## Cavia porcellus SPCS1 (Uncharacterized protein) [A0A286XLA2]

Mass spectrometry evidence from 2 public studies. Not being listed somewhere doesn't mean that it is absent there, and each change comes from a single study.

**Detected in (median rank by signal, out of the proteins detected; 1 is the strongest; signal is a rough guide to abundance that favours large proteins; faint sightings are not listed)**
* choroid  #3000 of 6700 (1 study)
* sclera  #3100 of 6100 (1 study)
* retina  #3300 of 6600 (1 study)

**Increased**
* aortic constriction plus isoproterenol heart failure vs sham control [left ventricle free wall of guinea pig hearts]: 1.4-fold (n=4)